## Phosphosite changes in human BE(2)-C neuroblastoma cells after 24 h diphenyleneiodonium

MYCN-amplified BE(2)-C neuroblastoma cells were treated for 24 hours with diphenyleneiodonium (DPI) at its IC50 or with vehicle, and their TiO2-enriched phosphopeptides were compared. DPI inhibits flavin-containing enzymes, including NADPH oxidases and mitochondrial complex I, and so restricts oxidative phosphorylation.

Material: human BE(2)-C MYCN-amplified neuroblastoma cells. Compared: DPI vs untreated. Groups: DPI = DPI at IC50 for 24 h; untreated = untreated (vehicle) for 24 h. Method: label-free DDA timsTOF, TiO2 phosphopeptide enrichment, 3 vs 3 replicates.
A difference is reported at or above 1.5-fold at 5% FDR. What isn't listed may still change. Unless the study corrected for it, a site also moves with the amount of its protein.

Of 1426 phosphorylation sites tested, 4 were higher and 7 lower in “DPI” than in “untreated”.

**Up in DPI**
TRAPPC12 S184 [Q8WVT3]: 3.7×, 3/3 agree, q=0.04; TERF2IP S154 [Q9NYB0]: 3.2×, 3/3 agree, q=0.05; SCAMP2 S319 [O15127]: 2.7×, 3/3 agree, q=0.04; RMDN3 S46 [Q96TC7]: 2.4×, 3/3 agree, q=0.04.

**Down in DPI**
RPS6 S236 [P62753]: 7.9×, 3/3 agree, q=0.007; PABIR1 S37 [Q96E09]: 5×, 3/3 agree, q=0.04; DTL S485 [Q9NZJ0]: 4.5×, 3/3 agree, q=0.05; RPS6 S235 [P62753]: 3.9×, 3/3 agree, q=0.04; RPS6 S240 [P62753]: 3×, 3/3 agree, q=0.04; LARP1 T515 [Q6PKG0]: 2.6×, 3/3 agree, q=0.04; NPM1 S260 [P06748]: 2.4×, 3/3 agree, q=0.04.

Ribosomal protein S6 loses phosphorylation at S235, S236 and S240, a standard readout of mTORC1 signalling, which falls when cellular energy is short; LARP1, itself an mTORC1 target, loses phosphorylation at T515. Site intensities were not adjusted for parent protein abundance.